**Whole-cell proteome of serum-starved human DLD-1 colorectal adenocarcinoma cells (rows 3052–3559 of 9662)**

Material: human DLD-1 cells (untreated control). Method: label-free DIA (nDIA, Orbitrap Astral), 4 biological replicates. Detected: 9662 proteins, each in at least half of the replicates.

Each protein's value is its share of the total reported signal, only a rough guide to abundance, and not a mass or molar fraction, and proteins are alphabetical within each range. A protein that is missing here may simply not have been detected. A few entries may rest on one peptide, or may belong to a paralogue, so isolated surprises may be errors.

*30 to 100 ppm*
* AAK1 – AP2-associated protein kinase 1
* ABCB1 – ATP-dependent translocase ABCB1
* ABCC1 – Multidrug resistance-associated protein 1
* ABI1 – Abl interactor 1
* ABT1 – Activator of basal transcription 1
* ACADSB – Short/branched chain specific acyl-CoA dehydrogenase, mitochondrial
* ACSL1 – Long-chain-fatty-acid--CoA ligase 1
* ACTR10 – Actin-related protein 10
* ADAM9 – Disintegrin and metalloproteinase domain-containing protein 9
* AFG2B – ATPase family gene 2 protein homolog B
* AGO1 – Protein argonaute-1
* AGO2 – Protein argonaute-2
* AIDA – Axin interactor, dorsalization-associated protein
* AKR1C1 – Aldo-keto reductase family 1 member C1
* ALDH16A1 – Aldehyde dehydrogenase family 16 member A1
* ALDH1A2 – Retinal dehydrogenase 2
* ALDH4A1 – Delta-1-pyrroline-5-carboxylate dehydrogenase, mitochondrial
* ALG2 – Alpha-1,3/1,6-mannosyltransferase ALG2
* ALG9 – Alpha-1,2-mannosyltransferase ALG9
* ALPP – Alkaline phosphatase, placental type
* ANK3 – Ankyrin-3
* ANKHD1 – Ankyrin repeat and KH domain-containing protein 1
* ANKMY2 – Ankyrin repeat and MYND domain-containing protein 2
* ANKRD28 – Serine/threonine-protein phosphatase 6 regulatory ankyrin repeat subunit A
* ANLN – Anillin
* APOL2 – Apolipoprotein L2
* ARFGAP1 – ADP-ribosylation factor GTPase-activating protein 1
* ARHGAP5 – Rho GTPase-activating protein 5
* ARHGAP8 – Rho GTPase-activating protein 8
* ARHGDIB – Rho GDP-dissociation inhibitor 2
* ARL2BP – ADP-ribosylation factor-like protein 2-binding protein
* ARMC10 – Armadillo repeat-containing protein 10
* ARMC8 – Armadillo repeat-containing protein 8
* ASCC3 – Activating signal cointegrator 1 complex subunit 3
* ASDURF – ASNSD1 upstream open reading frame protein
* ASH2L – Set1/Ash2 histone methyltransferase complex subunit ASH2
* ASPSCR1 – Tether containing UBX domain for GLUT4
* ATAD2 – ATPase family AAA domain-containing protein 2
* ATG4B – Cysteine protease ATG4B
* ATG7 – Ubiquitin-like modifier-activating enzyme ATG7
* ATG9A – Autophagy-related protein 9A
* ATP5IF1 – ATPase inhibitor, mitochondrial
* ATP6V1D – V-type proton ATPase subunit D
* ATP7A – Copper-transporting ATPase 1
* ATXN2 – Ataxin-2
* ATXN7L3B – Ataxin-7-like protein 3B
* AUP1 – Lipid droplet-regulating VLDL assembly factor AUP1
* AUTS2 – Autism susceptibility gene 2 protein
* BABAM2 – BRISC and BRCA1-A complex member 2
* BAG5 – BAG family molecular chaperone regulator 5
* BAIAP2L1 – BAR/IMD domain-containing adapter protein 2-like 1
* BAZ1A – Bromodomain adjacent to zinc finger domain protein 1A
* BCL7B – B-cell CLL/lymphoma 7 protein family member B
* BNIP1 – Vesicle transport protein SEC20
* BTAF1 – TATA-binding protein-associated factor 172
* C11orf68 – UPF0696 protein C11orf68
* CADM1 – Cell adhesion molecule 1
* CARNMT1 – Carnosine N-methyltransferase
* CASP7 – Caspase-7
* CBX4 – E3 SUMO-protein ligase CBX4
* CBX8 – Chromobox protein homolog 8
* CCDC12 – Coiled-coil domain-containing protein 12
* CCDC50 – Coiled-coil domain-containing protein 50
* CCDC86 – Coiled-coil domain-containing protein 86
* CD151 – CD151 antigen
* CD46 – Membrane cofactor protein
* CDC16 – Cell division cycle protein 16 homolog
* CDC42EP4 – Cdc42 effector protein 4
* CDH3 – Cadherin-3
* CDK16 – Cyclin-dependent kinase 16
* CEMIP2 – Cell surface hyaluronidase CEMIP2
* CEP43 – Centrosomal protein 43
* CHD1 – Chromodomain-helicase-DNA-binding protein 1
* CHD8 – Chromodomain-helicase-DNA-binding protein 8
* CHEK1 – Serine/threonine-protein kinase Chk1
* CHID1 – Chitinase domain-containing protein 1
* CHMP2A – Charged multivesicular body protein 2a
* CHUK – Inhibitor of nuclear factor kappa-B kinase subunit alpha
* CIAO2A – Cytosolic iron-sulfur assembly component 2A
* CLCC1 – Chloride channel CLIC-like protein 1
* CLCN2 – Chloride channel protein 2
* CLDN3 – Claudin-3
* CLIP1 – CAP-Gly domain-containing linker protein 1
* CLP1 – Polyribonucleotide 5'-hydroxyl-kinase Clp1
* CMTR1 – Cap-specific mRNA (nucleoside-2'-O-)-methyltransferase 1
* CNOT7 – CCR4-NOT transcription complex subunit 7
* CNPY3 – Protein canopy homolog 3
* COG2 – Conserved oligomeric Golgi complex subunit 2
* COG4 – Conserved oligomeric Golgi complex subunit 4
* COG7 – Conserved oligomeric Golgi complex subunit 7
* COMMD10 – COMM domain-containing protein 10
* COMMD3 – COMM domain-containing protein 3
* COMMD7 – COMM domain-containing protein 7
* COMMD8 – COMM domain-containing protein 8
* COPS7B – COP9 signalosome complex subunit 7b
* COQ9 – Ubiquinone biosynthesis protein COQ9, mitochondrial
* CORO7 – Coronin-7
* COX17 – Cytochrome c oxidase copper chaperone
* CPT1A – Carnitine O-palmitoyltransferase 1, liver isoform
* CPT2 – Carnitine O-palmitoyltransferase 2, mitochondrial
* CPVL – Probable serine carboxypeptidase CPVL
* CREBBP – CREB-binding protein
* CSNK1D – Casein kinase I isoform delta
* CST3 – Cystatin-C
* CTR9 – RNA polymerase-associated protein CTR9 homolog
* CUL2 – Cullin-2
* CWC22 – Pre-mRNA-splicing factor CWC22 homolog
* CXorf38 – Uncharacterized protein CXorf38
* DBT – Lipoamide acyltransferase component of branched-chain alpha-keto acid dehydrogenase complex, mitochondrial
* DCAF1 – DDB1- and CUL4-associated factor 1
* DCAF7 – DDB1- and CUL4-associated factor 7
* DCAF8 – DDB1- and CUL4-associated factor 8
* DCAKD – Dephospho-CoA kinase domain-containing protein
* DDX20 – Probable ATP-dependent RNA helicase DDX20
* DDX49 – Probable ATP-dependent RNA helicase DDX49
* DDX51 – ATP-dependent RNA helicase DDX51
* DENND10P1 – Putative DENN domain-containing protein 10 B
* DERPC – Decreased expression in renal and prostate cancer protein
* DHX33 – ATP-dependent RNA helicase DHX33
* DIAPH2 – Protein diaphanous homolog 2
* DIDO1 – Death-inducer obliterator 1
* DMAP1 – DNA methyltransferase 1-associated protein 1
* DNAAF5 – Dynein axonemal assembly factor 5
* DNAJB6 – DnaJ homolog subfamily B member 6
* DNAJC19 – Mitochondrial import inner membrane translocase subunit TIM14
* DOCK6 – Dedicator of cytokinesis protein 6
* DPF2 – Zinc finger protein ubi-d4
* DST – Dystonin
* DTX3L – E3 ubiquitin-protein ligase DTX3L
* ECSIT – Evolutionarily conserved signaling intermediate in Toll pathway, mitochondrial
* EEFSEC – Selenocysteine-specific elongation factor
* EFL1 – Elongation factor-like GTPase 1
* EIF1AX – Eukaryotic translation initiation factor 1A, X-chromosomal
* EPB41L1 – Band 4.1-like protein 1
* EPN2 – Epsin-2
* ERBIN – Erbin
* ERCC6L – DNA excision repair protein ERCC-6-like
* ERGIC2 – Endoplasmic reticulum-Golgi intermediate compartment protein 2
* ERI1 – 3'-5' exoribonuclease 1
* ESF1 – ESF1 homolog
* ESRP2 – Epithelial splicing regulatory protein 2
* EXOC3 – Exocyst complex component 3
* EXOC5 – Exocyst complex component 5
* EYA3 – Protein phosphatase EYA3
* FAHD2A – Oxaloacetate tautomerase FAHD2A, mitochondrial
* FAM177A1 – Protein FAM177A1
* FAM241B – Protein FAM241B
* FAM91A1 – Protein FAM91A1
* FARP1 – FERM, ARHGEF and pleckstrin domain-containing protein 1
* FDX1 – Adrenodoxin, mitochondrial
* FHOD1 – FH1/FH2 domain-containing protein 1
* FKBP15 – FK506-binding protein 15
* FKBP5 – Peptidyl-prolyl cis-trans isomerase FKBP5
* FNDC3A – Fibronectin type-III domain-containing protein 3A
* FNTB – Protein farnesyltransferase subunit beta
* FOCAD – Focadhesin
* FOXK2 – Forkhead box protein K2
* FRYL – Protein furry homolog-like
* GAK – Cyclin-G-associated kinase
* GALM – Galactose mutarotase
* GAN – Gigaxonin
* GATAD2A – Transcriptional repressor p66-alpha
* GATD1 – Glutamine amidotransferase-like class 1 domain-containing protein 1
* GCC2 – GRIP and coiled-coil domain-containing protein 2
* GDAP1 – Ganglioside-induced differentiation-associated protein 1
* GIT1 – ARF GTPase-activating protein GIT1
* GNA13 – Guanine nucleotide-binding protein subunit alpha-13
* GNAQ – Guanine nucleotide-binding protein G(q) subunit alpha
* GNL3L – Guanine nucleotide-binding protein-like 3-like protein
* GNPDA2 – Glucosamine-6-phosphate deaminase 2
* GOLGA5 – Golgin subfamily A member 5
* GOLGB1 – Golgin subfamily B member 1
* GOLPH3 – Golgi phosphoprotein 3
* GPATCH4 – G patch domain-containing protein 4
* GPC1 – Glypican-1
* GPR107 – Protein GPR107
* GPR158 – Metabotropic glycine receptor
* GRHL2 – Grainyhead-like protein 2 homolog
* GRK2 – Beta-adrenergic receptor kinase 1
* GRN – Progranulin
* GTF2E1 – General transcription factor IIE subunit 1
* GTF2IRD2B – General transcription factor II-I repeat domain-containing protein 2B
* GTF3C1 – General transcription factor 3C polypeptide 1
* GTPBP10 – GTP-binding protein 10
* HELLS – Lymphoid-specific helicase
* HEXIM1 – Protein HEXIM1
* HINT3 – Adenosine 5'-monophosphoramidase HINT3
* HIP1R – Huntingtin-interacting protein 1-related protein
* HLCS – Biotin--protein ligase
* HSD17B7 – 3-keto-steroid reductase/17-beta-hydroxysteroid dehydrogenase 7
* HSF1 – Heat shock factor protein 1
* ICOSLG – ICOS ligand
* IDH3G – Isocitrate dehydrogenase [NAD] subunit gamma, mitochondrial
* IFIT5 – Interferon-induced protein with tetratricopeptide repeats 5
* INPP5F – Phosphatidylinositide phosphatase SAC2
* INTS3 – Integrator complex subunit 3
* IRAK4 – Interleukin-1 receptor-associated kinase 4
* ISY1 – Pre-mRNA-splicing factor ISY1 homolog
* JMJD6 – Bifunctional arginine demethylase and lysyl-hydroxylase JMJD6
* KDELR2 – ER lumen protein-retaining receptor 2
* KDSR – 3-ketodihydrosphingosine reductase
* KIF13B – Kinesin-like protein KIF13B
* KIF1B – Kinesin-like protein KIF1B
* KIF1C – Kinesin-like protein KIF1C
* KIF23 – Kinesin-like protein KIF23
* KIF4A – Chromosome-associated kinesin KIF4A
* KIFBP – KIF-binding protein
* L2HGDH – L-2-hydroxyglutarate dehydrogenase, mitochondrial
* LAMTOR2 – Ragulator complex protein LAMTOR2
* LEMD2 – LEM domain-containing protein 2
* LEO1 – RNA polymerase-associated protein LEO1
* LGALS1 – Galectin-1
* LIPA – Lysosomal acid lipase/cholesteryl ester hydrolase
* LMAN2L – VIP36-like protein
* LRRC1 – Leucine-rich repeat-containing protein 1
* LRSAM1 – E3 ubiquitin-protein ligase LRSAM1
* LRWD1 – Leucine-rich repeat and WD repeat-containing protein 1
* LTN1 – E3 ubiquitin-protein ligase listerin
* LUZP1 – Leucine zipper protein 1
* LYN – Tyrosine-protein kinase Lyn
* LYPLA2 – Acyl-protein thioesterase 2
* MACROH2A2 – Core histone macro-H2A.2
* MAGOH – Protein mago nashi homolog
* MAN2A1 – Alpha-mannosidase 2
* MAN2B1 – Lysosomal alpha-mannosidase
* MAP2K3 – Dual specificity mitogen-activated protein kinase kinase 3
* MAP2K4 – Dual specificity mitogen-activated protein kinase kinase 4
* MAPKAPK3 – MAP kinase-activated protein kinase 3
* MAPRE2 – Microtubule-associated protein RP/EB family member 2
* MARCHF5 – E3 ubiquitin-protein ligase MARCHF5
* MARK2 – Serine/threonine-protein kinase MARK2
* MAVS – Mitochondrial antiviral-signaling protein
* MEAK7 – MTOR-associated protein MEAK7
* MED12 – Mediator of RNA polymerase II transcription subunit 12
* MED20 – Mediator of RNA polymerase II transcription subunit 20
* MED23 – Mediator of RNA polymerase II transcription subunit 23
* MEN1 – Menin
* MEPCE – 7SK snRNA methylphosphate capping enzyme
* METTL16 – RNA N(6)-adenosine-methyltransferase METTL16
* MFF – Mitochondrial fission factor
* MIEN1 – Migration and invasion enhancer 1
* MLYCD – Malonyl-CoA decarboxylase, mitochondrial
* MMGT1 – ER membrane protein complex subunit 5
* MOCS2 – Molybdopterin synthase catalytic subunit
* MORC2 – ATPase MORC2
* MPC2 – Mitochondrial pyruvate carrier 2
* MRPL10 – Large ribosomal subunit protein uL10m
* MRPL49 – Large ribosomal subunit protein mL49
* MRPL55 – Large ribosomal subunit protein mL55
* MRPL57 – Large ribosomal subunit protein mL63
* MRPS18A – Large ribosomal subunit protein mL66
* MRPS30 – Large ribosomal subunit protein mL65
* MRPS33 – Small ribosomal subunit protein mS33
* MSH3 – DNA mismatch repair protein Msh3
* MT-ND2 – NADH-ubiquinone oxidoreductase chain 2
* MT-ND3 – NADH-ubiquinone oxidoreductase chain 3
* MTHFS – 5-formyltetrahydrofolate cyclo-ligase
* MTR – Methionine synthase
* MYO1F – Unconventional myosin-If
* MYO5A – Unconventional myosin-Va
* MYO5B – Unconventional myosin-Vb
* NAA20 – N-alpha-acetyltransferase 20
* NAA40 – N-alpha-acetyltransferase 40
* NADK2 – NAD kinase 2, mitochondrial
* NAGA – Alpha-N-acetylgalactosaminidase
* NBN – Nibrin
* NCBP3 – Nuclear cap-binding protein subunit 3
* NCDN – Neurochondrin
* NDC1 – Nucleoporin NDC1
* NDUFA7 – NADH dehydrogenase [ubiquinone] 1 alpha subcomplex subunit 7
* NDUFB5 – NADH dehydrogenase [ubiquinone] 1 beta subcomplex subunit 5, mitochondrial
* NDUFB6 – NADH dehydrogenase [ubiquinone] 1 beta subcomplex subunit 6
* NEK7 – Serine/threonine-protein kinase Nek7
* NF1 – Neurofibromin
* NFATC2IP – NFATC2-interacting protein
* NFKB2 – Nuclear factor NF-kappa-B p100 subunit
* NLE1 – Notchless protein homolog 1
* NME3 – Nucleoside diphosphate kinase 3
* NMNAT1 – Nicotinamide/nicotinic acid mononucleotide adenylyltransferase 1
* NMRAL1 – NmrA-like family domain-containing protein 1
* NOL10 – Nucleolar protein 10
* NOL6 – Nucleolar protein 6
* NOP9 – Nucleolar protein 9
* NSMCE3 – Non-structural maintenance of chromosomes element 3 homolog
* NSUN5 – 28S rRNA (cytosine-C(5))-methyltransferase
* NT5C – 5'(3')-deoxyribonucleotidase, cytosolic type
* NUB1 – NEDD8 ultimate buster 1
* NUDCD3 – NudC domain-containing protein 3
* NUDT15 – Nucleotide triphosphate diphosphatase NUDT15
* NUDT2 – Bis(5'-nucleosyl)-tetraphosphatase [asymmetrical]
* NUMB – Protein numb homolog
* NUP35 – Nucleoporin NUP35
* OCLN – Occludin
* ORC2 – Origin recognition complex subunit 2
* ORC3 – Origin recognition complex subunit 3
* ORC5 – Origin recognition complex subunit 5
* OSBPL11 – Oxysterol-binding protein-related protein 11
* P4HA2 – Prolyl 4-hydroxylase subunit alpha-2
* PALD1 – Paladin
* PARD3 – Partitioning defective 3 homolog
* PATL1 – Protein PAT1 homolog 1
* PBRM1 – Protein polybromo-1
* PC – Pyruvate carboxylase, mitochondrial
* PCDHGB3 – Protocadherin gamma-B3
* PCF11 – Pre-mRNA cleavage complex 2 protein Pcf11
* PDCD2 – Programmed cell death protein 2
* PDCD2L – Programmed cell death protein 2-like
* PDHX – Pyruvate dehydrogenase protein X component, mitochondrial
* PDLIM2 – PDZ and LIM domain protein 2
* PDS5B – Sister chromatid cohesion protein PDS5 homolog B
* PFKFB2 – 6-phosphofructo-2-kinase/fructose-2,6-bisphosphatase 2
* PHF23 – PHD finger protein 23
* PHF6 – PHD finger protein 6
* PHLDA2 – Pleckstrin homology-like domain family A member 2
* PHLDB2 – Pleckstrin homology-like domain family B member 2
* PIGS – GPI-anchor transamidase component PIGS
* PIGU – GPI-anchor transamidase component PIGU
* PIK3C2A – Phosphatidylinositol 4-phosphate 3-kinase C2 domain-containing subunit alpha
* PIK3R4 – Phosphoinositide 3-kinase regulatory subunit 4
* PIP4K2C – Phosphatidylinositol 5-phosphate 4-kinase type-2 gamma
* PITPNA – Phosphatidylinositol transfer protein alpha isoform
* PKN1 – Serine/threonine-protein kinase N1
* PLA2G15 – Lysosomal phospholipase A and acyltransferase
* PLXNA1 – Plexin-A1
* PNPLA6 – Patatin-like phospholipase domain-containing protein 6
* PNPLA8 – Calcium-independent phospholipase A2-gamma
* POGLUT3 – Protein O-glucosyltransferase 3
* POLA2 – DNA polymerase alpha subunit B
* POLR1E – DNA-directed RNA polymerase I subunit RPA49
* POLR2J2 – DNA-directed RNA polymerase II subunit RPB11-b1
* POLR3E – DNA-directed RNA polymerase III subunit RPC5
* POMP – Proteasome maturation protein
* PPFIA1 – Liprin-alpha-1
* PPHLN1 – Periphilin-1
* PPP1R13L – RelA-associated inhibitor
* PPP1R18 – Phostensin
* PPP1R8 – Nuclear inhibitor of protein phosphatase 1
* PPP2R5A – Serine/threonine-protein phosphatase 2A 56 kDa regulatory subunit alpha isoform
* PPWD1 – Peptidylprolyl isomerase domain and WD repeat-containing protein 1
* PREB – Guanine nucleotide-exchange factor SEC12
* PRTFDC1 – Phosphoribosyltransferase domain-containing protein 1
* PSMB9 – Proteasome subunit beta type-9
* PTP4A2 – Protein tyrosine phosphatase type IVA 2
* PTPRM – Receptor-type tyrosine-protein phosphatase mu
* PUDP – Pseudouridine-5'-phosphatase
* PUM2 – Pumilio homolog 2
* PWP1 – Periodic tryptophan protein 1 homolog
* PXN – Paxillin
* PYGL – Glycogen phosphorylase, liver form
* QRICH1 – Transcriptional regulator QRICH1
* QSOX2 – Sulfhydryl oxidase 2
* QTRT2 – Queuine tRNA-ribosyltransferase accessory subunit 2
* RAB27A – Ras-related protein Rab-27A
* RAB3B – Ras-related protein Rab-3B
* RAB43 – Ras-related protein Rab-43
* RAB4A – Ras-related protein Rab-4A
* RAB6D – Ras-related protein Rab-6D
* RABGEF1 – Rab5 GDP/GTP exchange factor
* RANBP6 – Ran-binding protein 6
* RANBP9 – Ran-binding protein 9
* RAP2A – Ras-related protein Rap-2a
* RARS2 – Probable arginine--tRNA ligase, mitochondrial
* RBM12B – RNA-binding protein 12B
* RBM15 – RNA-binding protein 15
* RBM19 – Probable RNA-binding protein 19
* RBM26 – RNA-binding protein 26
* RBM5 – RNA-binding protein 5
* RBPJ – Recombining binding protein suppressor of hairless
* RDH13 – Retinol dehydrogenase 13
* RDH14 – Retinol dehydrogenase 14
* REPS1 – RalBP1-associated Eps domain-containing protein 1
* RGS10 – Regulator of G-protein signaling 10
* RIC8B – Chaperone Ric-8B
* RIOX1 – Ribosomal oxygenase 1
* RIPK1 – Receptor-interacting serine/threonine-protein kinase 1
* RNF114 – E3 ubiquitin-protein ligase RNF114
* RNF2 – E3 ubiquitin-protein ligase RING2
* RPF1 – Ribosome production factor 1
* RPP38 – Ribonuclease P protein subunit p38
* RPS19BP1 – Active regulator of SIRT1
* RPS6KA4 – Ribosomal protein S6 kinase alpha-4
* RPS6KB1 – Ribosomal protein S6 kinase beta-1
* RRAS2 – Ras-related protein R-Ras2
* RRP8 – Ribosomal RNA-processing protein 8
* RSF1 – Remodeling and spacing factor 1
* RTKN – Rhotekin
* RUFY1 – RUN and FYVE domain-containing protein 1
* RUNX2 – Runt-related transcription factor 2
* SAP30BP – SAP30-binding protein
* SARG – Specifically androgen-regulated gene protein
* SCAF11 – Protein SCAF11
* SCAMP2 – Secretory carrier-associated membrane protein 2
* SCARB1 – Scavenger receptor class B member 1
* SCPEP1 – Retinoid-inducible serine carboxypeptidase
* SDHC – Succinate dehydrogenase cytochrome b560 subunit, mitochondrial
* SERPINB9 – Serpin B9
* SETD3 – Actin-histidine N-methyltransferase
* SF3B5 – Splicing factor 3B subunit 5
* SH2D4A – SH2 domain-containing protein 4A
* SHOC2 – Leucine-rich repeat protein SHOC-2
* SHROOM3 – Protein Shroom3
* SLAIN2 – SLAIN motif-containing protein 2
* SLC27A2 – Long-chain fatty acid transport protein 2
* SLC30A1 – Proton-coupled zinc antiporter SLC30A1
* SLC39A14 – Metal cation symporter ZIP14
* SLC44A1 – Choline transporter-like protein 1
* SLC44A2 – Choline transporter-like protein 2
* SLC4A1AP – Kanadaptin
* SLC7A1 – High affinity cationic amino acid transporter 1
* SLX9 – Ribosome biogenesis protein SLX9 homolog
* SMAD2 – Mothers against decapentaplegic homolog 2
* SMAD3 – Mothers against decapentaplegic homolog 3
* SMAD9 – Mothers against decapentaplegic homolog 9
* SMAP1 – Stromal membrane-associated protein 1
* SMARCC2 – SWI/SNF complex subunit SMARCC2
* SMARCD3 – SWI/SNF-related matrix-associated actin-dependent regulator of chromatin subfamily D member 3
* SNF8 – Vacuolar-sorting protein SNF8
* SNX12 – Sorting nexin-12
* SORBS3 – Vinexin
* SPAG5 – Sperm-associated antigen 5
* SPC25 – Kinetochore protein Spc25
* SRBD1 – S1 RNA-binding domain-containing protein 1
* SRC – Proto-oncogene tyrosine-protein kinase Src
* SREK1 – Splicing regulatory glutamine/lysine-rich protein 1
* SRXN1 – Sulfiredoxin-1
* STAM2 – Signal transducing adapter molecule 2
* STAMBP – STAM-binding protein
* STK25 – Serine/threonine-protein kinase 25
* STRN – Striatin
* STX10 – Syntaxin-10
* STX6 – Syntaxin-6
* SUN2 – SUN domain-containing protein 2
* SUPV3L1 – ATP-dependent RNA helicase SUPV3L1, mitochondrial
* SUZ12 – Polycomb protein SUZ12
* SVIP – Small VCP/p97-interacting protein
* TAF12 – Transcription initiation factor TFIID subunit 12
* TAMM41 – Phosphatidate cytidylyltransferase, mitochondrial
* TAP2 – Antigen peptide transporter 2
* TEAD1 – Transcriptional enhancer factor TEF-1
* TELO2 – Telomere length regulation protein TEL2 homolog
* TERF2IP – Telomeric repeat-binding factor 2-interacting protein 1
* TEX10 – Testis-expressed protein 10
* TFIP11 – Tuftelin-interacting protein 11
* THBS1 – Thrombospondin-1
* THNSL1 – Threonine synthase-like 1
* THOC5 – THO complex subunit 5
* THUMPD3 – tRNA (guanine(6)-N(2))-methyltransferase THUMP3
* THYN1 – Thymocyte nuclear protein 1
* TIMELESS – Protein timeless homolog
* TIMM21 – Mitochondrial import inner membrane translocase subunit Tim21
* TMA16 – Translation machinery-associated protein 16
* TMEM14C – Transmembrane protein 14C
* TMEM230 – Transmembrane protein 230
* TMEM245 – Transmembrane protein 245
* TMEM263 – Transmembrane protein 263
* TMEM97 – Sigma intracellular receptor 2
* TOR1A – Torsin-1A
* TOX4 – TOX high mobility group box family member 4
* TPD52L1 – Tumor protein D53
* TPX2 – Targeting protein for Xklp2
* TRADD – Tumor necrosis factor receptor type 1-associated DEATH domain protein
* TRAPPC5 – Trafficking protein particle complex subunit 5
* TRHDE – Thyrotropin-releasing hormone-degrading ectoenzyme
* TRIP10 – Cdc42-interacting protein 4
* TRMT2A – tRNA (uracil-5-)-methyltransferase homolog A
* TRMT61A – tRNA (adenine(58)-N(1))-methyltransferase catalytic subunit TRMT61A
* TRRAP – Transformation/transcription domain-associated protein
* TTC27 – Tetratricopeptide repeat protein 27
* TTK – Dual specificity protein kinase TTK
* TUBGCP3 – Gamma-tubulin complex component 3
* TUBGCP4 – Gamma-tubulin complex component 4
* TXLNG – Gamma-taxilin
* TXNL4A – Thioredoxin-like protein 4A
* TXNRD2 – Thioredoxin reductase 2, mitochondrial
* UACA – Uveal autoantigen with coiled-coil domains and ankyrin repeats
* UBE2A – Ubiquitin-conjugating enzyme E2 A
* UBE2C – Ubiquitin-conjugating enzyme E2 C
* UBE4B – Ubiquitin conjugation factor E4 B
* UBR7 – Putative E3 ubiquitin-protein ligase UBR7
* UGT1A8 – UDP-glucuronosyltransferase 1A8
* UNC119B – Protein unc-119 homolog B
* UNG – Uracil-DNA glycosylase
* URB1 – Nucleolar pre-ribosomal-associated protein 1
* USP19 – Ubiquitin carboxyl-terminal hydrolase 19
* UTP25 – U3 small nucleolar RNA-associated protein 25 homolog
* UTP6 – U3 small nucleolar RNA-associated protein 6 homolog
* UXT – Protein UXT
* VAV2 – Guanine nucleotide exchange factor VAV2
* VPS13C – Intermembrane lipid transfer protein VPS13C
* VPS16 – Vacuolar protein sorting-associated protein 16 homolog
* VPS28 – Vacuolar protein sorting-associated protein 28 homolog
* VPS33A – Vacuolar protein sorting-associated protein 33A
* VPS36 – Vacuolar protein-sorting-associated protein 36
* VPS51 – Vacuolar protein sorting-associated protein 51 homolog
* WASHC2A – WASH complex subunit 2A
* WASHC4 – WASH complex subunit 4
* WDR33 – pre-mRNA 3' end processing protein WDR33
* WDR55 – WD repeat-containing protein 55
* WIPF2 – WAS/WASL-interacting protein family member 2
* WTAP – Pre-mRNA-splicing regulator WTAP
* YLPM1 – YLP motif-containing protein 1
* YRDC – Threonylcarbamoyl-AMP synthase
* YTHDC1 – YTH domain-containing protein 1
* ZC3H7B – Zinc finger CCCH domain-containing protein 7B
* ZC3HC1 – Zinc finger C3HC-type protein 1
* ZNF598 – E3 ubiquitin-protein ligase ZNF598
* ZPR1 – Zinc finger protein ZPR1
* ZWILCH – Protein zwilch homolog